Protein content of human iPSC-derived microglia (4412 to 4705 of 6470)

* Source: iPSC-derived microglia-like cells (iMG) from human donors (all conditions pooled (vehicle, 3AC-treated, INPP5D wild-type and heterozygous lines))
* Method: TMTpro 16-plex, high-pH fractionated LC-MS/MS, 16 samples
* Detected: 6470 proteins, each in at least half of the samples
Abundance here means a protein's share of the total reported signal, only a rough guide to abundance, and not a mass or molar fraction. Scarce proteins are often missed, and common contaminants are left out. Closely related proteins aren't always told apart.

Nucleolar pre-ribosomal-associated protein 1 (URB1): 29 ppm; SH3KBP1 binding protein 1, isoform CRA_c (SHKBP1): 29 ppm; DNA ligase 3 (LIG3): 29 ppm; Trafficking protein particle complex subunit 6A (TRAPPC6A): 29 ppm; Pre-rRNA-processing protein TSR1 homolog (TSR1): 29 ppm; Nuclear envelope pore membrane protein POM 121C (POM121C): 29 ppm; Palmitoyltransferase ZDHHC20 (ZDHHC20): 29 ppm; Lipid droplet-associated hydrolase (C2orf43): 29 ppm; Guanosine-3',5'-bis(diphosphate) 3'-pyrophosphohydrolase MESH1 (HDDC3): 29 ppm; Ubiquitin-conjugating enzyme E2 C (UBE2C): 29 ppm; N-acetylgalactosaminyltransferase 7 (GALNT7): 29 ppm; Oral-facial-digital syndrome 1 protein (OFD1): 29 ppm; NF-kappa-B inhibitor beta (NFKBIB): 28 ppm; Mitochondrial import receptor subunit TOM40B (TOMM40L): 28 ppm; Protein cholesin (CHLSN): 28 ppm; WD repeat and HMG-box DNA-binding protein 1 (WDHD1): 28 ppm; Nuclear RNA export factor 1 (NXF1): 28 ppm; Spindlin-1 (SPIN1): 28 ppm; H(+)/Cl(-) exchange transporter 3 (CLCN3): 28 ppm; Nonsense-mediated mRNA decay factor SMG5 (SMG5): 28 ppm; Mitochondrial Rho GTPase 1 (RHOT1): 28 ppm; Polypeptide N-acetylgalactosaminyltransferase 6 (GALNT6): 28 ppm; Solute carrier family 27 (Fatty acid transporter), member 3, isoform CRA_d (SLC27A3): 28 ppm; Phosphoserine aminotransferase (PSAT1): 28 ppm; Myosin light chain 6B (MYL6B): 28 ppm; Paired immunoglobulin-like type 2 receptor alpha (PILRA): 28 ppm; Histone deacetylase 5 (HDAC5): 28 ppm; Protein RER1 (RER1): 28 ppm; CMRF35-like molecule 8 (CD300A): 28 ppm.
Transmembrane protein 230 (TMEM230): 28 ppm; Suppressor of IKBKE 1 (SIKE1): 28 ppm; Suppressor of SWI4 1 homolog (PPAN): 28 ppm; Calcium uptake protein 1, mitochondrial (MICU1): 28 ppm; Sorting nexin-7 (SNX7): 28 ppm; Coagulation factor XIII A chain (F13A1): 28 ppm; Rho guanine nucleotide exchange factor 12 (ARHGEF12): 28 ppm; Ubiquitin/ISG15-conjugating enzyme E2 L6 (UBE2L6): 28 ppm; 39S ribosomal protein L19, mitochondrial (MRPL19): 28 ppm; RILP-like protein 1 (RILPL1): 28 ppm; Histone deacetylase complex subunit SAP130 (SAP130): 28 ppm; Polypeptide N-acetylgalactosaminyltransferase 10 (GALNT10): 28 ppm; Phosphatase and actin regulator (PHACTR2): 28 ppm; PR domain zinc finger protein 2 (PRDM2): 28 ppm; Mitochondrial import inner membrane translocase subunit Tim23 (TIMM23): 28 ppm; Baculoviral IAP repeat-containing protein 2 (BIRC2): 28 ppm; Splicing factor YJU2 (YJU2): 28 ppm; Acyl-CoA 6-desaturase (FADS2): 28 ppm; Spliceosome-associated protein CWC27 homolog (CWC27): 28 ppm; Ras-related protein Rab-11B (RAB11B): 28 ppm; 1-acyl-sn-glycerol-3-phosphate acyltransferase beta (AGPAT2): 28 ppm; Ran-binding protein 9 (RANBP9): 28 ppm; Vacuolar fusion protein MON1 homolog B (MON1B): 28 ppm; 182 kDa tankyrase-1-binding protein (TNKS1BP1): 28 ppm; HAUS augmin-like complex subunit 4 (HAUS4): 28 ppm; 1-acyl-sn-glycerol-3-phosphate acyltransferase alpha (AGPAT1): 28 ppm; Signal peptide peptidase-like 2A (SPPL2A): 28 ppm; Carbonic anhydrase 13 (CA13): 28 ppm; Phosphatidylserine decarboxylase proenzyme, mitochondrial (PISD): 28 ppm.
PHD finger protein 14 (PHF14): 28 ppm; ADP-ribose pyrophosphatase, mitochondrial (NUDT9): 28 ppm; Small glutamine-rich tetratricopeptide repeat-containing protein beta (SGTB): 28 ppm; Coiled-coil domain containing 55, isoform CRA_a (NSRP1): 28 ppm; Golgi SNAP receptor complex member 1 (GOSR1): 28 ppm; Synaptotagmin-like protein 1 (SYTL1): 28 ppm; Probable tRNA(His) guanylyltransferase (THG1L): 28 ppm; SHC-transforming protein 1 (SHC1): 28 ppm; Pyruvate kinase PKLR (PKLR): 28 ppm; AP complex subunit sigma (AP1S1): 28 ppm; Apolipoprotein E (APOE): 28 ppm; Ubiquitin-conjugating enzyme E2 Z (UBE2Z): 28 ppm; Lysine-specific demethylase 5C (KDM5C): 27 ppm; Guanidinoacetate N-methyltransferase (GAMT): 27 ppm; Macrophage mannose receptor 1 (MRC1): 27 ppm; GTPase HRas (HRAS): 27 ppm; Target of rapamycin complex subunit LST8 (MLST8): 27 ppm; E3 ubiquitin-protein ligase RING2 (RNF2): 27 ppm; Nucleoporin NDC1 (NDC1): 27 ppm; GTP cyclohydrolase 1 feedback regulatory protein (GCHFR): 27 ppm; Serine/threonine-protein phosphatase 4 regulatory subunit 1 (PPP4R1): 27 ppm; DNA-directed RNA polymerases I and III subunit RPAC1 (POLR1C): 27 ppm; Protein phosphatase 1 regulatory inhibitor subunit 16B (PPP1R16B): 27 ppm; Telomerase RNA component interacting RNase (TRIR): 27 ppm; RAF proto-oncogene serine/threonine-protein kinase (RAF1): 27 ppm; GATOR2 complex protein WDR59 (WDR59): 27 ppm; Arginine/serine-rich coiled-coil protein 2 (RSRC2): 27 ppm; Large neutral amino acids transporter small subunit 4 (SLC43A2): 27 ppm; Protein-serine/threonine kinase (BCKDK): 27 ppm.
Ribonucleoside-diphosphate reductase subunit M2 (RRM2): 27 ppm; DENN domain-containing protein 1B (DENND1B): 27 ppm; BSD domain-containing protein 1 (BSDC1): 27 ppm; Chromatin assembly factor 1 subunit B (CHAF1B): 27 ppm; Huntingtin-interacting protein K (HYPK): 27 ppm; Mitochondrial ribosome-associated GTPase 2 (MTG2): 27 ppm; Trinucleotide repeat-containing gene 6B protein (TNRC6B): 27 ppm; AP-5 complex subunit sigma-1 (AP5S1): 27 ppm; Zinc finger protein 384 (ZNF384): 27 ppm; RNA binding motif protein, X-linked-like-1 (RBMXL1): 27 ppm; Transmembrane protein 223 (TMEM223): 27 ppm; Kunitz-type protease inhibitor 1 (SPINT1): 27 ppm; Prostatic acid phosphatase (ACP3): 27 ppm; Protein zwilch homolog (ZWILCH): 27 ppm; Ankyrin repeat and LEM domain-containing protein 2 (ANKLE2): 27 ppm; Carbonyl reductase [NADPH] 3 (CBR3): 27 ppm; N-terminal Xaa-Pro-Lys N-methyltransferase 1 (NTMT1): 27 ppm; Myotubularin-related protein 9 (MTMR9): 27 ppm; SH3 domain-binding protein 5-like (SH3BP5L): 27 ppm; Histone acetyltransferase KAT7 (KAT7): 27 ppm; DNA excision repair protein ERCC-6-like (ERCC6L): 27 ppm; Cytochrome c oxidase assembly factor 1 homolog (COA1): 27 ppm; Pyridoxine-5'-phosphate oxidase (PNPO): 27 ppm; Phosphatidate phosphatase LPIN2 (LPIN2): 26 ppm; Negative regulator of P-body association (NBDY): 26 ppm; Protein lin-7 homolog C (LIN7C): 26 ppm; Serine/threonine-protein phosphatase PP1-gamma catalytic subunit (PPP1CC): 26 ppm; Intraflagellar transport protein 25 homolog (IFT25): 26 ppm; Ubiquitin carboxyl-terminal hydrolase 31 (USP31): 26 ppm.
SLP adapter and CSK-interacting membrane protein (SCIMP): 26 ppm; C-type lectin domain family 5 member A (CLEC5A): 26 ppm; Exportin-6 (XPO6): 26 ppm; Peptidyl-prolyl cis-trans isomerase FKBP9 (FKBP9): 26 ppm; Peroxisomal sarcosine oxidase (PIPOX): 26 ppm; cAMP-dependent protein kinase inhibitor beta (PKIB): 26 ppm; Formylglycine-generating enzyme (SUMF1): 26 ppm; SPRY domain-containing protein 7 (SPRYD7): 26 ppm; Transcription regulator protein BACH1 (BACH1): 26 ppm; Heat shock factor-binding protein 1 (HSBP1): 26 ppm; UPF0696 protein C11orf68 (C11orf68): 26 ppm; Cytosolic carboxypeptidase 1 (AGTPBP1): 26 ppm; DNA-directed RNA polymerase I subunit RPA43 (POLR1F): 26 ppm; Calcium-binding and coiled-coil domain-containing protein 1 (CALCOCO1): 26 ppm; Palmitoyltransferase ZDHHC5 (ZDHHC5): 26 ppm; YEATS domain-containing protein 4 (YEATS4): 26 ppm; Serine/threonine-protein kinase tousled-like 1 (TLK1): 26 ppm; Transmembrane 6 superfamily member 1 (TM6SF1): 26 ppm; Dysbindin (DTNBP1): 26 ppm; Eukaryotic elongation factor 2 kinase (EEF2K): 26 ppm; ADP/ATP translocase 1 (SLC25A4): 26 ppm; E3 ubiquitin-protein ligase TRIM56 (TRIM56): 26 ppm; Protein-associating with the carboxyl-terminal domain of ezrin (SCYL3): 26 ppm; TGF-beta-activated kinase 1 and MAP3K7-binding protein 1 (TAB1): 26 ppm; E3 ubiquitin-protein ligase ARIH1 (ARIH1): 26 ppm; PiggyBac transposable element-derived protein 5 (PGBD5): 26 ppm; NK-tumor recognition protein (NKTR): 26 ppm; rRNA methyltransferase 3, mitochondrial (MRM3): 26 ppm; Gamma-tubulin complex component 6 (TUBGCP6): 26 ppm.
Corrinoid adenosyltransferase (MMAB): 26 ppm; RNA-binding protein FXR2 (FXR2): 26 ppm; Ubiquitin carboxyl-terminal hydrolase 40 (USP40): 26 ppm; Centrosomal protein 43 (CEP43): 26 ppm; Calcium uniporter regulatory subunit MCUb, mitochondrial (MCUB): 26 ppm; RING1 and YY1-binding protein (RYBP): 26 ppm; 6-phosphofructo-2-kinase/fructose-2,6-bisphosphatase 3 (PFKFB3): 26 ppm; Nck-associated protein 5-like (NCKAP5L): 26 ppm; Zinc finger CCCH domain-containing protein 7B (ZC3H7B): 26 ppm; AT-rich interactive domain-containing protein 4A (ARID4A): 26 ppm; Late secretory pathway protein AVL9 homolog (AVL9): 26 ppm; Mitochondrial potassium channel ATP-binding subunit (ABCB8): 26 ppm; ADP-ribose glycohydrolase MACROD1 (MACROD1): 26 ppm; Ras-related protein Rab-39A (RAB39A): 26 ppm; Lymphoid-specific helicase (HELLS): 26 ppm; Protein max (MAX): 26 ppm; DDB1- and CUL4-associated factor 13 (DCAF13): 26 ppm; Polyglutamine-binding protein 1 (PQBP1): 26 ppm; DENN domain-containing protein 1C (DENND1C): 26 ppm; Ceramide synthase 2 (CERS2): 26 ppm; Zinc transporter ZIP10 (SLC39A10): 26 ppm; Sestrin-3 (SESN3): 26 ppm; DDB1- and CUL4-associated factor 8 (DCAF8): 26 ppm; Ataxin-2 (ATXN2): 26 ppm; Ligand-dependent corepressor (LCOR): 26 ppm; High affinity immunoglobulin gamma Fc receptor I (FCGR1A): 26 ppm; Probable ribosome biogenesis protein RLP24 (RSL24D1): 26 ppm; Folliculin (FLCN): 26 ppm; Probable RNA-binding protein 19 (RBM19): 26 ppm.
Cancer-related nucleoside-triphosphatase (NTPCR): 25 ppm; NADH-ubiquinone oxidoreductase chain 5 (MT-ND5): 25 ppm; FLYWCH family member 2 (FLYWCH2): 25 ppm; DNA-directed RNA polymerase II subunit RPB3 (POLR2C): 25 ppm; NAD-dependent protein deacylase sirtuin-5, mitochondrial (SIRT5): 25 ppm; Guanine nucleotide-binding protein G(i) subunit alpha-1 (GNAI1): 25 ppm; Target of rapamycin complex 2 subunit MAPKAP1 (MAPKAP1): 25 ppm; Cyclin-dependent kinase 7 (CDK7): 25 ppm; Rootletin (CROCC): 25 ppm; GTPase IMAP family member 2 (GIMAP2): 25 ppm; Wolframin (WFS1): 25 ppm; Glycoprotein-N-acetylgalactosamine 3-beta-galactosyltransferase 1 (C1GALT1): 25 ppm; Polyribonucleotide 5'-hydroxyl-kinase Clp1 (CLP1): 25 ppm; Tudor domain-containing protein 3 (TDRD3): 25 ppm; Myelin basic protein (MBP): 25 ppm; CDK-activating kinase assembly factor MAT1 (MNAT1): 25 ppm; Transmembrane channel-like protein 6 (TMC6): 25 ppm; Phosphatidylinositide phosphatase SAC2 (INPP5F): 25 ppm; Protein FAM135A (FAM135A): 25 ppm; DnaJ homolog subfamily B member 2 (DNAJB2): 25 ppm; Nitric oxide-associated protein 1 (NOA1): 25 ppm; FERM, ARHGEF and pleckstrin domain-containing protein 1 (FARP1): 25 ppm; B-cell scaffold protein with ankyrin repeats (BANK1): 25 ppm; Coiled-coil and C2 domain-containing protein 1B (CC2D1B): 25 ppm; Cytochrome c oxidase assembly protein COX18, mitochondrial (COX18): 25 ppm; Histone-lysine N-methyltransferase SETD7 (SETD7): 25 ppm; Probable ATP-dependent RNA helicase DDX49 (DDX49): 25 ppm; BTB/POZ domain-containing protein KCTD18 (KCTD18): 25 ppm; Tumor suppressor candidate 2 (TUSC2): 25 ppm.
Reticulocalbin-3 (RCN3): 25 ppm; ATP-dependent RNA helicase DDX50 (DDX50): 25 ppm; Secretory carrier-associated membrane protein 4 (SCAMP4): 25 ppm; Fanconi anemia group D2 protein (FANCD2): 25 ppm; SEC14-like protein 1 (SEC14L1): 25 ppm; Major facilitator superfamily domain-containing protein 10 (MFSD10): 25 ppm; High affinity cationic amino acid transporter 1 (SLC7A1): 25 ppm; TRAF-interacting protein with FHA domain-containing protein A (TIFA): 25 ppm; WD repeat and FYVE domain-containing protein 2 (WDFY2): 25 ppm; Phagosome assembly factor 1 (PHAF1): 25 ppm; Ras guanyl-releasing protein 3 (RASGRP3): 25 ppm; Mitochondrial GTPase 1 (MTG1): 25 ppm; U3 small nucleolar ribonucleoprotein protein MPP10 (MPHOSPH10): 25 ppm; GRB2-associated-binding protein 3 (GAB3): 25 ppm; tRNA selenocysteine 1-associated protein 1 (TRNAU1AP): 25 ppm; Leukocyte surface antigen CD53 (CD53): 25 ppm; Myelin expression factor 2 (MYEF2): 25 ppm; CCR4-NOT transcription complex subunit 2 (CNOT2): 25 ppm; Long-chain-fatty-acid--CoA ligase 5 (ACSL5): 25 ppm; Optic atrophy 3 protein (OPA3): 25 ppm; Ribosome biogenesis protein WDR12 (WDR12): 25 ppm; Zinc finger and BTB domain-containing protein 1 (ZBTB1): 25 ppm; Arrestin domain-containing protein 1 (ARRDC1): 25 ppm; Bifunctional UDP-N-acetylglucosamine 2-epimerase/N-acetylmannosamine kinase (GNE): 24 ppm; Helicase-like transcription factor (HLTF): 24 ppm; Septin-11 (SEPTIN11): 24 ppm; NOP protein chaperone 1 (C12orf45): 24 ppm; Required for meiotic nuclear division protein 1 homolog (RMND1): 24 ppm; Zinc finger TRAF-type-containing protein 1 (ZFTRAF1): 24 ppm.
39S ribosomal protein S18a, mitochondrial (MRPS18A): 24 ppm; Neuroguidin (NGDN): 24 ppm; Cleavage and polyadenylation specificity factor subunit 4 (CPSF4): 24 ppm; Ankyrin repeat domain-containing protein 13D (ANKRD13D): 24 ppm; BTB/POZ domain-containing protein KCTD5 (KCTD5): 24 ppm; Tetratricopeptide repeat protein 4 (TTC4): 24 ppm; Acyl-CoA dehydrogenase family member 10 (ACAD10): 24 ppm; Calmodulin-regulated spectrin-associated protein 1 (CAMSAP1): 24 ppm; Anaphase-promoting complex subunit 4 (ANAPC4): 24 ppm; Polycomb protein EED (EED): 24 ppm; DnaJ homolog subfamily B member 6 (DNAJB6): 24 ppm; Protein NOXP20 (FAM114A1): 24 ppm; Inner centromere protein (INCENP): 24 ppm; DNA repair protein complementing XP-C cells (XPC): 24 ppm; GRB10-interacting GYF protein 1 (GIGYF1): 24 ppm; Dehydrogenase/reductase SDR family member 6 (BDH2): 24 ppm; Retinal rod rhodopsin-sensitive cGMP 3',5'-cyclic phosphodiesterase subunit delta (PDE6D): 24 ppm; Copper-transporting ATPase 1 (ATP7A): 24 ppm; Surfeit locus protein 1 (SURF1): 24 ppm; 28S ribosomal protein S28, mitochondrial (MRPS28): 24 ppm; Nucleoplasmin-3 (NPM3): 24 ppm; BAG family molecular chaperone regulator 4 (BAG4): 24 ppm; E3 ubiquitin-protein ligase MIB1 (MIB1): 24 ppm; Putative RNA polymerase II subunit B1 CTD phosphatase RPAP2 (RPAP2): 24 ppm; ADP-ribosylation factor-like protein 8A (ARL8A): 24 ppm; Phospholipase D2 (PLD2): 24 ppm; Kelch-like protein 22 (KLHL22): 24 ppm; BTB/POZ domain-containing adapter for CUL3-mediated RhoA degradation protein 3 (KCTD10): 24 ppm; Protein phosphatase 1 regulatory subunit 3D (PPP1R3D): 24 ppm.
Torsin-3A (TOR3A): 24 ppm; Zinc finger CCHC domain-containing protein 3 (ZCCHC3): 24 ppm; Lysine-specific demethylase 5A (KDM5A): 24 ppm; Ribonuclease P protein subunit p40 (RPP40): 24 ppm; U1 small nuclear ribonucleoprotein C (SNRPC): 24 ppm; Lysine-specific demethylase RSBN1L (RSBN1L): 24 ppm; Non-lysosomal glucosylceramidase (GBA2): 24 ppm; Nuclear receptor 2C2-associated protein (NR2C2AP): 24 ppm; Protein argonaute-3 (AGO3): 24 ppm; Calpain-2 catalytic subunit (CAPN2): 24 ppm; Protein LLP homolog (LLPH): 24 ppm; CWF19-like protein 2 (CWF19L2): 24 ppm; DNA-directed RNA polymerase I subunit RPA2 (POLR1B): 24 ppm; Tumor protein p53-inducible protein 11 (TP53I11): 24 ppm; Transmembrane emp24 domain-containing protein 4 (TMED4): 24 ppm; Forkhead box J3, isoform CRA_b (FOXJ3): 24 ppm; Protein AAR2 homolog (AAR2): 24 ppm; Serine/threonine-protein kinase VRK3 (VRK3): 24 ppm; Nuclear exosome regulator NRDE2 (NRDE2): 24 ppm; Hepatitis A virus cellular receptor 2 (HAVCR2): 24 ppm; PHD finger protein 23 (PHF23): 23 ppm; BCL2/adenovirus E1B 19 kDa protein-interacting protein 3-like (BNIP3L): 23 ppm; Anthrax toxin receptor 2 (ANTXR2): 23 ppm; SID1 transmembrane family member 2 (SIDT2): 23 ppm; Protein CASC3 (CASC3): 23 ppm; Translational activator of cytochrome c oxidase 1 (TACO1): 23 ppm; F-actin-uncapping protein LRRC16A (CARMIL1): 23 ppm; Regulation of nuclear pre-mRNA domain-containing protein 1A (RPRD1A): 23 ppm; Chromodomain-helicase-DNA-binding protein 6 (CHD6): 23 ppm.
OCIA domain-containing protein 2 (OCIAD2): 23 ppm; Ubiquitin-conjugating enzyme E2 A (UBE2A): 23 ppm; Serine/threonine-protein phosphatase 2A 65 kDa regulatory subunit A beta isoform (PPP2R1B): 23 ppm; Aladin (AAAS): 23 ppm.